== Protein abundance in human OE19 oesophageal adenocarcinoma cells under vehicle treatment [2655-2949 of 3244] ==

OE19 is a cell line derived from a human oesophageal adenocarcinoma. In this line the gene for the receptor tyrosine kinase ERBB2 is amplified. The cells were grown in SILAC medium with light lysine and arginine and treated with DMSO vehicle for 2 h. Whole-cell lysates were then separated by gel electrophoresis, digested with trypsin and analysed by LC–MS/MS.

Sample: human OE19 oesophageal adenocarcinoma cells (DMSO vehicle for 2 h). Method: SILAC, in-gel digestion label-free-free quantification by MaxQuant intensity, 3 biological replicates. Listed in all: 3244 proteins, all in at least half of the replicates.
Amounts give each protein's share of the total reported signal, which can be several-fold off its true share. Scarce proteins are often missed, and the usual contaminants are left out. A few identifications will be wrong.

gene,description,share (ppm),detected_in
ASH2L,Set1/Ash2 histone methyltransferase complex subunit ASH2,5.2,3/3
ACSF3,"Malonate--CoA ligase ACSF3, mitochondrial",5.1,3/3
VPS25,Vacuolar protein-sorting-associated protein 25,5.1,3/3
IKBKG,NF-kappa-B essential modulator,5.1,3/3
NCAPH,Condensin complex subunit 2,5.1,2/3
TRPM4,Transient receptor potential cation channel subfamily M member 4,5.1,3/3
SRSF10/SRSF12,Serine/arginine-rich splicing factor 10,5.1,3/3
PCCB,"Propionyl-CoA carboxylase beta chain, mitochondrial",5.1,3/3
USP3,Ubiquitin carboxyl-terminal hydrolase 3,5.1,3/3
SUMO1/SUMO1P1,Small ubiquitin-related modifier 1,5.1,3/3
GGACT,Gamma-glutamylaminecyclotransferase,5.1,3/3
CUX1,Homeobox protein cut-like 1,5.1,2/3
JAGN1,Protein jagunal homolog 1,5.1,3/3
AAAS,Aladin,5.1,3/3
AKAP8,A-kinase anchor protein 8,5.1,3/3
PRPS1/PRPS1L1,Ribose-phosphate pyrophosphokinase 1,5,3/3
RMDN3,Regulator of microtubule dynamics protein 3,5,3/3
SEL1L,Protein sel-1 homolog 1,5,2/3
COA7,Cytochrome c oxidase assembly factor 7,5,3/3
NOB1,RNA-binding protein NOB1,5,3/3
ERN2,Serine/threonine-protein kinase/endoribonuclease IRE2,5,3/3
BACE2,Beta-secretase 2,4.9,3/3
PXN,Paxillin,4.9,3/3
BCAR1,Breast cancer anti-estrogen resistance protein 1,4.9,2/3
HSD17B7,3-keto-steroid reductase/17-beta-hydroxysteroid dehydrogenase 7,4.9,3/3
ARHGAP12,Rho GTPase-activating protein 12,4.9,2/3
SRXN1,Sulfiredoxin-1,4.9,3/3
SLC6A6,Sodium- and chloride-dependent taurine transporter,4.9,3/3
PEX14,Peroxisomal membrane protein PEX14,4.9,3/3
TRMT112,Multifunctional methyltransferase subunit TRM112-like protein,4.9,3/3
LAMTOR2,Ragulator complex protein LAMTOR2,4.9,2/3
SMNDC1,Survival of motor neuron-related-splicing factor 30,4.9,3/3
SPRYD4,SPRY domain-containing protein 4,4.9,3/3
UBE2S,Ubiquitin-conjugating enzyme E2 S,4.9,3/3
PSMF1,Proteasome inhibitor PI31 subunit,4.8,3/3
LACTB,"Serine beta-lactamase-like protein LACTB, mitochondrial",4.8,3/3
BET1L,BET1-like protein,4.8,3/3
NUP35,Nucleoporin NUP35,4.8,3/3
NCAPG,Condensin complex subunit 3,4.8,2/3
RBM22,Pre-mRNA-splicing factor RBM22,4.8,3/3
ABO,Histo-blood group ABO system transferase,4.7,3/3
HP1BP3,Heterochromatin protein 1-binding protein 3,4.7,3/3
SNAPIN,SNARE-associated protein Snapin,4.7,3/3
GPR89A/GPR89B,Golgi pH regulator A,4.7,3/3
NADK2,"NAD kinase 2, mitochondrial",4.7,3/3
NAA16,"N-alpha-acetyltransferase 16, NatA auxiliary subunit",4.7,2/3
POLD3,DNA polymerase delta subunit 3,4.7,3/3
LEMD2,LEM domain-containing protein 2,4.7,3/3
TAB1,TGF-beta-activated kinase 1 and MAP3K7-binding protein 1,4.7,2/3
SRP9,Signal recognition particle 9 kDa protein,4.7,3/3
MTFR1,Mitochondrial fission regulator 1,4.7,2/3
NDRG2,Protein NDRG2,4.7,2/3
VPS52,Vacuolar protein sorting-associated protein 52 homolog,4.7,3/3
MTRES1,Mitochondrial transcription rescue factor 1,4.7,3/3
TTC13,Tetratricopeptide repeat protein 13,4.7,3/3
FBLIM1,Filamin-binding LIM protein 1,4.6,2/3
HSPA2,Heat shock-related 70 kDa protein 2,4.6,3/3
MICALL2,MICAL-like protein 2,4.6,2/3
HTRA2,"Serine protease HTRA2, mitochondrial",4.6,3/3
ADI1,Acireductone dioxygenase,4.6,3/3
B3GNT3,"N-acetyllactosaminide beta-1,3-N-acetylglucosaminyltransferase 3",4.6,3/3
ACYP1,Acylphosphatase-1,4.6,3/3
EIPR1,EARP and GARP complex-interacting protein 1,4.6,3/3
METTL1,tRNA (guanine-N(7)-)-methyltransferase,4.6,2/3
RPP30,Ribonuclease P protein subunit p30,4.6,3/3
FAM83F,Protein FAM83F,4.6,3/3
TSPAN1,Tetraspanin-1,4.6,3/3
ARRDC1,Arrestin domain-containing protein 1,4.6,3/3
RAC2,Ras-related C3 botulinum toxin substrate 2,4.5,3/3
DHRS1,Dehydrogenase/reductase SDR family member 1,4.5,3/3
GUK1,Guanylate kinase,4.5,3/3
PHKA2/PHKA1,"Phosphorylase b kinase regulatory subunit alpha, liver isoform",4.5,3/3
EXOC6,Exocyst complex component 6,4.5,3/3
FAM210A,Protein FAM210A,4.5,3/3
AP3S2,AP-3 complex subunit sigma-2,4.5,3/3
GTF3C4,General transcription factor 3C polypeptide 4,4.5,3/3
BET1,BET1 homolog,4.5,3/3
TAX1BP3,Tax1-binding protein 3,4.5,3/3
SCYL2,SCY1-like protein 2,4.4,3/3
MYO15B,Unconventional myosin-XVB,4.4,3/3
AFG2A,ATPase family gene 2 protein homolog A,4.4,2/3
MRPS25,Small ribosomal subunit protein mS25,4.4,3/3
OSBPL9,Oxysterol-binding protein-related protein 9,4.4,2/3
FAM177A1,Protein FAM177A1,4.4,3/3
ABHD16A,Phosphatidylserine lipase ABHD16A,4.4,3/3
PAK4,Serine/threonine-protein kinase PAK 4,4.3,3/3
KIFBP,KIF-binding protein,4.3,3/3
HEXIM1,Protein HEXIM1,4.3,3/3
TRMT61A,tRNA (adenine(58)-N(1))-methyltransferase catalytic subunit TRMT61A,4.3,3/3
ABRAXAS2,BRISC complex subunit Abraxas 2,4.3,3/3
AAMDC,Mth938 domain-containing protein,4.3,3/3
DLG3,Disks large homolog 3,4.3,3/3
TIMMDC1,"Complex I assembly factor TIMMDC1, mitochondrial",4.3,3/3
MED20,Mediator of RNA polymerase II transcription subunit 20,4.3,3/3
PRR15L,Proline-rich protein 15-like protein,4.3,3/3
DCUN1D5,DCN1-like protein 5,4.2,3/3
CCDC12,Coiled-coil domain-containing protein 12,4.2,3/3
VPS53,Vacuolar protein sorting-associated protein 53 homolog,4.2,3/3
SLC33A1,Acetyl-coenzyme A transporter 1,4.2,3/3
BAG5,BAG family molecular chaperone regulator 5,4.2,2/3
RBM25,RNA-binding protein 25,4.2,2/3
TRMT6,tRNA (adenine(58)-N(1))-methyltransferase non-catalytic subunit TRM6,4.2,2/3
RIC8A,Chaperone Ric-8A,4.1,3/3
ZNF703,Zinc finger protein 703,4.1,3/3
MTIF2,"Translation initiation factor IF-2, mitochondrial",4.1,3/3
VPS33B,Vacuolar protein sorting-associated protein 33B,4.1,3/3
TRAPPC4,Trafficking protein particle complex subunit 4,4.1,3/3
HMGCS1,"Hydroxymethylglutaryl-CoA synthase, cytoplasmic",4.1,3/3
ACADS,"Short-chain specific acyl-CoA dehydrogenase, mitochondrial",4.1,3/3
ALG11,"GDP-Man:Man(3)GlcNAc(2)-PP-Dol alpha-1,2-mannosyltransferase",4.1,3/3
ATP2C1,Calcium-transporting ATPase type 2C member 1,4.1,3/3
MRPL57,Large ribosomal subunit protein mL63,4.1,3/3
COX7A2L,"Cytochrome c oxidase subunit 7A2-like, mitochondrial",4.1,2/3
SPAG7,Sperm-associated antigen 7,4.1,3/3
GHITM,Growth hormone-inducible transmembrane protein,4.1,3/3
DENND10/DENND10P1,DENN domain-containing protein 10,4.1,2/3
CEP76,Centrosomal protein of 76 kDa,4,3/3
C8orf33,UPF0488 protein C8orf33,4,3/3
COMMD2,COMM domain-containing protein 2,4,3/3
C1orf198,Uncharacterized protein C1orf198,4,3/3
SNRPC,U1 small nuclear ribonucleoprotein C,4,2/3
ADGRG1,Adhesion G-protein coupled receptor G1,4,2/3
THOC3,THO complex subunit 3,4,2/3
UEVLD,Ubiquitin-conjugating enzyme E2 variant 3,3.9,3/3
MACROD1,ADP-ribose glycohydrolase MACROD1,3.9,3/3
ABCB6,ATP-binding cassette sub-family B member 6,3.9,3/3
CLPTM1L,Lipid scramblase CLPTM1L,3.9,3/3
SMARCD2,SWI/SNF-related matrix-associated actin-dependent regulator of chromatin subfamily D member 2,3.9,3/3
MARCHF5,E3 ubiquitin-protein ligase MARCHF5,3.9,2/3
UBIAD1,UbiA prenyltransferase domain-containing protein 1,3.9,3/3
NHP2,H/ACA ribonucleoprotein complex subunit 2,3.9,3/3
PDCL3,Phosducin-like protein 3,3.9,3/3
LSS,Lanosterol synthase,3.9,3/3
RPA3,Replication protein A 14 kDa subunit,3.9,3/3
OTUB2,Ubiquitin thioesterase OTUB2,3.9,3/3
MEMO1,Protein MEMO1,3.8,3/3
USP15,Ubiquitin carboxyl-terminal hydrolase 15,3.8,2/3
SAMD1,Sterile alpha motif domain-containing protein 1,3.8,2/3
PNN,Pinin,3.8,2/3
POLR2C,DNA-directed RNA polymerase II subunit RPB3,3.8,2/3
TMED2,Transmembrane emp24 domain-containing protein 2,3.8,3/3
PIGU,GPI-anchor transamidase component PIGU,3.8,3/3
HKDC1,Hexokinase HKDC1,3.8,2/3
SCYL1,N-terminal kinase-like protein,3.8,2/3
YME1L1,ATP-dependent zinc metalloprotease YME1L1,3.8,3/3
MRPL20,Large ribosomal subunit protein bL20m,3.8,3/3
NECAP2,Adaptin ear-binding coat-associated protein 2,3.8,3/3
VPS4A,Vacuolar protein sorting-associated protein 4A,3.8,3/3
EXOC3,Exocyst complex component 3,3.8,3/3
TEX10,Testis-expressed protein 10,3.7,2/3
ATXN2L,Ataxin-2-like protein,3.7,2/3
A0A1B0GUL7,,3.7,2/3
DYNLL1,"Dynein light chain 1, cytoplasmic",3.7,3/3
ELF1,ETS-related transcription factor Elf-1,3.7,3/3
POP7,Ribonuclease P protein subunit p20,3.7,3/3
PGP,Glycerol-3-phosphate phosphatase,3.7,3/3
COMTD1,Catechol O-methyltransferase domain-containing protein 1,3.7,3/3
GYG1,Glycogenin-1,3.7,3/3
KDM1A,Lysine-specific histone demethylase 1A,3.7,2/3
FAM118B,Protein FAM118B,3.7,3/3
MYO1A,Unconventional myosin-Ia,3.7,2/3
OSBPL8,Oxysterol-binding protein-related protein 8,3.6,2/3
COG7,Conserved oligomeric Golgi complex subunit 7,3.6,3/3
SYTL2,Synaptotagmin-like protein 2,3.6,3/3
STRIP1,Striatin-interacting protein 1,3.6,3/3
ETFDH,"Electron transfer flavoprotein-ubiquinone oxidoreductase, mitochondrial",3.6,3/3
GRIPAP1,GRIP1-associated protein 1,3.6,2/3
FSCN1,Fascin,3.6,3/3
PPP1R8,Nuclear inhibitor of protein phosphatase 1,3.6,2/3
PIK3R2,Phosphatidylinositol 3-kinase regulatory subunit beta,3.6,3/3
KALRN,Kalirin,3.6,3/3
PLEKHS1,Pleckstrin homology domain-containing family S member 1,3.6,3/3
UPP1,Uridine phosphorylase 1,3.5,2/3
OSBPL2,Oxysterol-binding protein-related protein 2,3.5,3/3
TGM2,Protein-glutamine gamma-glutamyltransferase 2,3.5,3/3
NOL3,Nucleolar protein 3,3.5,3/3
NUP50,Nuclear pore complex protein Nup50,3.5,2/3
DCTD,Deoxycytidylate deaminase,3.5,3/3
SMPD4,Sphingomyelin phosphodiesterase 4,3.5,3/3
EXOSC3,Exosome complex component RRP40,3.5,2/3
ANK3,Ankyrin-3,3.5,2/3
COG6,Conserved oligomeric Golgi complex subunit 6,3.5,2/3
ARHGEF18,Rho guanine nucleotide exchange factor 18,3.5,3/3
SRA1,Steroid receptor RNA activator 1,3.4,3/3
PPFIBP2,Liprin-beta-2,3.4,3/3
SLC44A4,Choline transporter-like protein 4,3.4,3/3
PRR15,Proline-rich protein 15,3.4,3/3
TRIM2,Tripartite motif-containing protein 2,3.4,3/3
PDCD4,Programmed cell death protein 4,3.4,2/3
TLE3,Transducin-like enhancer protein 3,3.4,3/3
ZDHHC6,Palmitoyltransferase ZDHHC6,3.4,3/3
ARL8A,ADP-ribosylation factor-like protein 8A,3.4,3/3
DNAJC19,Mitochondrial import inner membrane translocase subunit TIM14,3.4,3/3
HCFC1,Host cell factor 1,3.4,3/3
DHRS11,Dehydrogenase/reductase SDR family member 11,3.4,3/3
MARK2,Serine/threonine-protein kinase MARK2,3.4,2/3
STK38L,Serine/threonine-protein kinase 38-like,3.4,3/3
ANO8,Anoctamin-8,3.4,2/3
CYP4F12,Cytochrome P450 4F12,3.4,3/3
APOBEC3B,DNA dC->dU-editing enzyme APOBEC-3B,3.4,3/3
CASK,Peripheral plasma membrane protein CASK,3.3,2/3
LGALS9/LGALS9B,Galectin-9,3.3,3/3
NUDT19,Acyl-coenzyme A diphosphatase NUDT19,3.3,3/3
RAB4B,Ras-related protein Rab-4B,3.3,3/3
NEK6,Serine/threonine-protein kinase Nek6,3.3,2/3
QRICH1,Transcriptional regulator QRICH1,3.3,3/3
COMMD3,COMM domain-containing protein 3,3.3,3/3
TSPAN15,Tetraspanin-15,3.3,3/3
TSEN34,tRNA-splicing endonuclease subunit Sen34,3.3,3/3
PLRG1,Pleiotropic regulator 1,3.3,3/3
FAM114A2,Protein FAM114A2,3.3,3/3
NDUFAF2,NADH dehydrogenase [ubiquinone] 1 alpha subcomplex assembly factor 2,3.3,3/3
TPRKB,EKC/KEOPS complex subunit TPRKB,3.2,3/3
CTDSP1,Carboxy-terminal domain RNA polymerase II polypeptide A small phosphatase 1,3.2,3/3
DIPK2A,Divergent protein kinase domain 2A,3.2,3/3
TIMM29,Mitochondrial import inner membrane translocase subunit Tim29,3.2,3/3
SCRIB,Protein scribble homolog,3.2,2/3
GCDH,"Glutaryl-CoA dehydrogenase, mitochondrial",3.2,3/3
ATP6V0A1,V-type proton ATPase 116 kDa subunit a 1,3.2,3/3
FIP1L1,Pre-mRNA 3'-end-processing factor FIP1,3.2,2/3
BOP1,Ribosome biogenesis protein BOP1,3.2,2/3
TOX4,TOX high mobility group box family member 4,3.2,2/3
QPCTL,Glutaminyl-peptide cyclotransferase-like protein,3.2,3/3
SEC22A,Vesicle-trafficking protein SEC22a,3.2,3/3
OGT,UDP-N-acetylglucosamine--peptide N-acetylglucosaminyltransferase 110 kDa subunit,3.2,2/3
MSTO1,Protein misato homolog 1,3.2,3/3
NEDD4L,E3 ubiquitin-protein ligase NEDD4-like,3.1,2/3
SEC61G,Protein transport protein Sec61 subunit gamma,3.1,3/3
EEFSEC,Selenocysteine-specific elongation factor,3.1,3/3
DNAJC1,DnaJ homolog subfamily C member 1,3.1,2/3
YRDC,Threonylcarbamoyl-AMP synthase,3.1,2/3
WDFY1,WD repeat and FYVE domain-containing protein 1,3.1,2/3
DDR1,Epithelial discoidin domain-containing receptor 1,3.1,2/3
ATPAF2,ATP synthase mitochondrial F1 complex assembly factor 2,3.1,3/3
NDUFA11,NADH dehydrogenase [ubiquinone] 1 alpha subcomplex subunit 11,3.1,3/3
SSNA1,Microtubule nucleation factor SSNA1,3.1,3/3
RETREG3,Reticulophagy regulator 3,3.1,3/3
POGLUT1,Protein O-glucosyltransferase 1,3.1,3/3
NFKB1,Nuclear factor NF-kappa-B p105 subunit,3.1,3/3
SVIP,Small VCP/p97-interacting protein,3.1,3/3
CYP1A1,Cytochrome P450 1A1,3,2/3
FAM120A,Constitutive coactivator of PPAR-gamma-like protein 1,3,2/3
NDUFB7,NADH dehydrogenase [ubiquinone] 1 beta subcomplex subunit 7,3,2/3
C17orf75,Protein Njmu-R1,3,3/3
ERLEC1,Endoplasmic reticulum lectin 1,3,3/3
ST3GAL4,"CMP-N-acetylneuraminate-beta-galactosamide-alpha-2,3-sialyltransferase 4",3,3/3
SLC4A1AP,Kanadaptin,3,2/3
STAM,Signal transducing adapter molecule 1,3,3/3
XAB2,Pre-mRNA-splicing factor SYF1,3,2/3
SCAMP1,Secretory carrier-associated membrane protein 1,3,2/3
XPNPEP3,Xaa-Pro aminopeptidase 3,3,3/3
TJP2,Tight junction protein 2,3,3/3
CLCN3,H(+)/Cl(-) exchange transporter 3,3,2/3
DTX3L,E3 ubiquitin-protein ligase DTX3L,2.9,3/3
PBK,Lymphokine-activated killer T-cell-originated protein kinase,2.9,2/3
NECTIN1,Nectin-1,2.9,3/3
ACY3,N-acyl-aromatic-L-amino acid amidohydrolase (carboxylate-forming),2.9,3/3
ERAL1,"GTPase Era, mitochondrial",2.9,3/3
TC2N,Tandem C2 domains nuclear protein,2.9,3/3
GPAT4,Glycerol-3-phosphate acyltransferase 4,2.9,3/3
CMTM6,CKLF-like MARVEL transmembrane domain-containing protein 6,2.9,3/3
RIPK3,Receptor-interacting serine/threonine-protein kinase 3,2.9,3/3
KIF20B,Kinesin-like protein KIF20B,2.9,2/3
PPIL4,Peptidyl-prolyl cis-trans isomerase-like 4,2.9,2/3
TPM2,Tropomyosin beta chain,2.9,3/3
MCMBP,Mini-chromosome maintenance complex-binding protein,2.9,3/3
DTD1,D-aminoacyl-tRNA deacylase 1,2.9,3/3
RIOX2,Ribosomal oxygenase 2,2.9,3/3
SYVN1,E3 ubiquitin-protein ligase synoviolin,2.9,2/3
SDC1,Syndecan-1,2.9,2/3
CYP51A1,Lanosterol 14-alpha demethylase,2.9,2/3
GOLGA7,Golgin subfamily A member 7,2.9,3/3
MFN2,Mitofusin-2,2.8,3/3
VPS33A,Vacuolar protein sorting-associated protein 33A,2.8,3/3
KCTD21,BTB/POZ domain-containing protein KCTD21,2.8,3/3
IPO8,Importin-8,2.8,2/3
AP3S1,AP-3 complex subunit sigma-1,2.8,3/3
THBS4,Thrombospondin-4,2.8,2/3
MSH6,DNA mismatch repair protein Msh6,2.8,2/3
TAX1BP1,Tax1-binding protein 1,2.8,2/3
WIPF2,WAS/WASL-interacting protein family member 2,2.8,3/3
GAA,Lysosomal alpha-glucosidase,2.8,3/3
NUDCD2,NudC domain-containing protein 2,2.8,3/3
GTF3C5,General transcription factor 3C polypeptide 5,2.8,2/3
RCOR1,REST corepressor 1,2.7,2/3
PXMP4,Peroxisomal membrane protein 4,2.7,3/3
ZNF579,Zinc finger protein 579,2.7,3/3
POLR1E,DNA-directed RNA polymerase I subunit RPA49,2.7,3/3
GSDMB,Gasdermin-B,2.7,3/3
EXOSC10,Exosome complex component 10,2.7,2/3
KCTD12,BTB/POZ domain-containing protein KCTD12,2.6,2/3
MISP,Mitotic interactor and substrate of PLK1,2.6,3/3
HIP1R,Huntingtin-interacting protein 1-related protein,2.6,2/3
VPS51,Vacuolar protein sorting-associated protein 51 homolog,2.6,2/3
HACL1,2-hydroxyacyl-CoA lyase 1,2.6,3/3